gpt2 (alanine transaminase), Danio rerio

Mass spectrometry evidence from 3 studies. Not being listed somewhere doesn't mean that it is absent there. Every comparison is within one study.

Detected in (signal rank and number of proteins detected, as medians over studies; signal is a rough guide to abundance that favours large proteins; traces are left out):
• embryo [no. 2900 of 7700 (1 study)]
• PAC2 cells [no. 3100 of 6400 (1 study)]
• larval trunk [no. 3600 of 5700 (1 study)]

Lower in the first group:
• day 28 (late stationary phase) vs day 4 (early exponential phase) [zebrafish PAC2 embryonic cell line cultured cells]: 1.8x (n=3)
• day 18 (early stationary phase) vs day 7 (mid-exponential phase) [zebrafish PAC2 embryonic cell line cultured cells]: 2x (n=3)